Anxa5 – Annexin A5, Rattus norvegicus

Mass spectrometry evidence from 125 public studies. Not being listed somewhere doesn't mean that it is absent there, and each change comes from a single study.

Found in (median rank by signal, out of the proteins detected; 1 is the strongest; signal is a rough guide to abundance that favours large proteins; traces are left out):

NR8383 cells | #18 of 3700 (2 studies, 11 to 25)
NR8383 macrophages | #11 of 1300 (1 study)
lung | #29 of 5100 (3 studies, 24 to 46)
trigeminal ganglion | #30 of 4800 (1 study)
cardiac fibroblasts | #32 of 2800 (1 study)
left atrium | #67 of 5600 (1 study)
Sertoli cells | #61 of 4400 (1 study)
cochlea | #43 of 2000 (1 study)
glomerulus | #86 of 6200 (1 study)
right atrium | #83 of 5700 (1 study)
astrocytes | #53 of 2200 (2 studies, 40 to 66)
C6 cells | #39 of 1100 (2 studies, 34 to 44)
cardiomyocytes | #73 of 3500 (4 studies, 36 to 160)
bronchoalveolar lavage fluid | #34 of 470 (1 study)
ependymal cells | #54 of 1100 (1 study)
neurointermediate lobe of pituitary | #140 of 7400 (2 studies, 130 to 160)
periodontal ligament | #24 of 190 (1 study)
PC12 cells | #110 of 3600 (3 studies, 84 to 250)
tendon | #28 of 220 (1 study)
spinal cord | #160 of 5500 (4 studies, 99 to 360)
ovary | #110 of 2400 (1 study)
biotube graft | #98 of 1600 (1 study)
cultured neuronal cells | #200 of 6300 (1 study)
left ventricle | #180 of 5400 (1 study)
heart ventricle | #130 of 2100 (1 study)
bone marrow mesenchymal stromal cells | #240 of 7300 (1 study)
right ventricle | #170 of 3200 (2 studies, 160 to 180)
RCS cells | #180 of 3400 (1 study)
cerebellar white matter | #220 of 4900 (1 study)
heart left ventricle | #180 of 3000 (6 studies, 95 to 390)
skin | #93 of 780 (1 study)
kidney | #210 of 4000 (6 studies, 150 to 370)
INS-1 832/13 cells | #210 of 3200 (1 study)
heart | #170 of 2100 (13 studies, middle half 150 to 220)
colon | #170 of 1800 (1 study)
frontal cortex | #300 of 5800 (2 studies, 260 to 350)
spinal dorsal horn | #170 of 1700 (1 study)
INS-1E cells | #330 of 6300 (2 studies, 290 to 360)
cardiomyocyte-neuron co-culture | #210 of 2500 (1 study)
primitive heart tube | #380 of 7100 (1 study)
lateral septum | #290 of 3800 (1 study)
testis | #260 of 3000 (4 studies, 110 to 290)
kidney tubules | #440 of 5900 (1 study)
cerebral cortex | #370 of 3900 (1 study)
muscle | #230 of 1400 (1 study)
liver microtissues | #180 of 880 (1 study)
spleen | #330 of 2600 (1 study)
nucleus accumbens | #530 of 5900 (2 studies, 230 to 830)
atrial cardiomyocytes | #460 of 4400 (1 study)
cerebellum molecular layer | #500 of 5100 (1 study)
cerebrospinal fluid | #220 of 990 (1 study)
prostate | #440 of 3900 (1 study)
neocortex | #410 of 3300 (1 study)
skeletal muscle | #380 of 2600 (2 studies, 360 to 410)
medial prefrontal cortex | #530 of 4500 (1 study)
spermatocytes | #530 of 4300 (1 study)
brain | #430 of 2800 (7 studies, 230 to 840)
plantaris muscle | #300 of 1100 (1 study)
heart primordium | #780 of 7200 (1 study)
visual cortex | #420 of 1900 (1 study)
submandibular gland | #690 of 4700 (1 study)
hippocampus | #680 of 4200 (10 studies, middle half 380 to 890)
gastrocnemius muscle | #210 of 400 (1 study)
oligodendrocyte precursor cells | #660 of 3400 (1 study)
R28 cells | #800 of 4200 (1 study)
cortical neurons | #870 of 4700 (1 study)
spermatids | #870 of 4200 (1 study)
medial amygdala | #940 of 4500 (1 study)
liver | #810 of 3000 (14 studies, middle half 620 to 930)
thymus | #950 of 3800 (1 study)
tibialis anterior muscle | #420 of 640 (1 study)
INS-1 cells | #1300 of 5000 (1 study)
primary hepatocytes | #1200 of 2200 (1 study)
urine | #1200 of 1900 (1 study)

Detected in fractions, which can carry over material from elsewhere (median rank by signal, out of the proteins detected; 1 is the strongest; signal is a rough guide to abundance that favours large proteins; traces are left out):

INS-1E cells, cytoplasm | #120 of 6800 (1 study)
NR8383 cells, culture medium | #38 of 450 (1 study)
NR8383 macrophages, culture medium | #47 of 540 (1 study)
right ventricle, mitochondria | #230 of 2500 (1 study)
frontal cortex, synaptosomes | #420 of 6700 (1 study)
heart, mitochondria | #140 of 790 (1 study)
cardiomyocytes, membranes and myofilaments | #280 of 1500 (1 study)
hippocampus, synaptosomes | #380 of 2100 (1 study)
hippocampus, synaptoneurosomes | #540 of 3800 (1 study)
PC12 cells, culture medium | #370 of 1600 (2 studies, 200 to 540)
prefrontal cortex, synaptosomes | #430 of 1800 (1 study)
striatum, membranes | #520 of 2400 (1 study)
cultured neuronal cells, culture medium | #650 of 2900 (1 study)
cultured neurons, membranes | #670 of 2300 (1 study)
liver, microsomes | #1100 of 5400 (1 study)
L6 myoblasts, membranes | #1600 of 6200 (1 study)

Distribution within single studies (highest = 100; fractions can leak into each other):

lung 100, heart 39, kidney 23, testis 20, down to liver 6
lung 100, kidney 35, testis 20, skeletal muscle 18
kidney 100, testis 92, brain 77, liver 39
microvascular fragment spheroids 100, angiotumoroids 73, tumor cell spheroids 42
fractions of INS-1E cells: cytoplasm 100, whole 36, nucleus 1, membranes 1

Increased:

angiotumoroids of primary rat breast tumor cells co-cultured with adipose-derived microvascular fragments in low-attachment culture vs spheroids of primary rat breast tumor cells grown in low-attachment culture | angiotumoroid (tumor cells plus microvascular fragments) vs tumor cell spheroid | 1.5x (n=4)
heart tissue of rats | myocardial infarction vs sham operation, 15 days after operation | 2x (n=3)
heart tissue of rats | 15 days vs day of myocardial infarction, untreated | 1.7x (n=3)
left ventricle myocardium of adult Wistar rats | supravalvar aortic stenosis vs sham control, both sedentary | 1.8x (n=10)
hippocampus of 8.5-month-old male rats | NHE6 knockout vs wild type | 1.5x (n=7)
membrane-enriched fraction of rat L6 myoblast cell line differentiated into myotubes | 7-day myotubes vs undifferentiated myoblasts | 1.4x (n=3)

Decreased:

liver of male Sprague-Dawley rats | pork protein diet vs casein diet | 2.2x (n=10)
lung tissue of rats | 3 h after oleic acid vs before treatment | 3.1x (n=3)

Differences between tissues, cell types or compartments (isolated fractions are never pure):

Rattus norvegicus brain | synaptic vesicle fraction vs synaptosome fraction | 2.5x lower (n=3)
Rattus norvegicus | brain vs liver | 2x higher (n=3)
femoral bone tissue of rats | defect callus with scaffold vs contralateral bone, non-diabetic rats, 21 days | 1.7x higher (n=4)
femoral bone tissue of rats | defect callus with scaffold vs contralateral bone, diabetic rats, 21 days | 1.9x higher (n=4)
Rattus norvegicus INS-1E cells | cytoplasm vs total lysate | 2.2x higher (n=3)
Rattus norvegicus INS-1E cells | membrane fraction vs total lysate | 58x lower (n=3)
Rattus norvegicus INS-1E cells | nucleus vs total lysate | 38x lower (n=3)
Rattus norvegicus | kidney vs lung | 3.9x lower (n=8, technical repeats)
Rattus norvegicus | kidney vs liver | 2.3x higher (n=3)
Rattus norvegicus | tubules vs glomeruli, after ex vivo perifusion | 4x lower (n=3)
heart tissue of rats | left atrium vs left ventricle | 1.7x higher (n=3)
Rattus norvegicus | liver vs brain | 2.6x lower (n=8, technical repeats)
Rattus norvegicus | lung vs kidney | 2.7x higher (n=4)
Rattus norvegicus | skeletal muscle vs liver, both fresh frozen | 3.1x higher (n=4)
Rattus norvegicus | skeletal muscle vs heart | 2.5x lower (n=8, technical repeats)
Rattus norvegicus | leg muscle vs kidney | 1.8x lower (n=4)
Rattus norvegicus | testis vs liver, both fresh frozen | 4.7x higher (n=4)
Rattus norvegicus | testis vs kidney | 1.7x lower (n=4)
Rattus norvegicus | testis vs liver | 2.5x higher (n=3)